== Plasma sphingolipids of aged male C57BL/6J mice on a control diet ==

Blood plasma was taken from male C57BL/6J mice kept on a standard control diet into middle age, serving as the reference group in a study of dietary serine and glycine. Sphingolipids were measured by targeted LC-MS/MS, including sphingomyelins, ceramides, dihydroceramides, hexosyl- and lactosylceramides, sphingoid bases and 1-deoxysphingolipids. The 1-deoxy species form when serine palmitoyltransferase uses alanine instead of serine.

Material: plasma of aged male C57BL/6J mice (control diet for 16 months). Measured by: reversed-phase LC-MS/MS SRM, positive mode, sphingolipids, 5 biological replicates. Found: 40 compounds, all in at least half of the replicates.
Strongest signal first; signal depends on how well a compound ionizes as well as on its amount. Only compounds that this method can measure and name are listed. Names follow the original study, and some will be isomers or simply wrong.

SM 34:1; SM 34:2; HexCer 18:1;O2/16:0; SM 40:2; SM 40:1; SM 36:1; SM 38:1; SM 36:2; SM 32:1; Cer 18:1;O2/24:1; Cer 18:1;O2/24:0; Cer 18:1;O2/22:0; SM 38:2; Cer 18:1;O2/23:0; LacCer 18:1;O2/16:0.
Cer 18:1;O2/16:0; SM 32:2; Cer 18:1;O2/20:0; Cer 18:1;O2/22:1; HexCer 18:1;O2/20:0; Cer 18:0;O2/22:0; Cer 18:0;O2/24:0; HexCer 18:1;O2/18:0; Cer 18:0;O2/24:1; Cer 18:1;O2/18:0; LacCer 18:1;O2/24:1; Sphingosine; Cer 18:0;O/22:0; Sphinganine; LacCer 18:1;O2/24:0.
Cer 18:0;O2/14:0; Cer 18:0;O2/20:0; Cer 18:0;O/24:1; Cer 18:0;O2/16:0; Cer 18:1;O2/14:0; Cer 18:0;O/20:0; 1-Deoxysphinganine; Cer 18:0;O2/18:0; Cer 18:1;O2/16:1; Cer 18:0;O/18:0.

Sphingomyelins dominate, led by SM 34:1 (the d18:1/16:0 species typical of lipoproteins), with very-long-chain ceramides (24:1, 24:0, 22:0) the main free ceramides. 1-Deoxysphinganine and 1-deoxydihydroceramides are present only at trace levels on this diet.